KIAA0513 – Uncharacterized protein, Bos taurus

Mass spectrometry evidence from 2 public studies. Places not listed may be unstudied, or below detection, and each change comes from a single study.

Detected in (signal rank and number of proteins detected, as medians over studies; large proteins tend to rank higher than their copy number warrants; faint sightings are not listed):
- vitreous humor — #540 of 1200 (1 study)
- cerebral cortex — #790 of 1200 (1 study)

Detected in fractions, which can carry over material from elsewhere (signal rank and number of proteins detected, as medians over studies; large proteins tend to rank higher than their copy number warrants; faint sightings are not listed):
- vitreous humor, extracellular vesicles — #270 of 970 (1 study)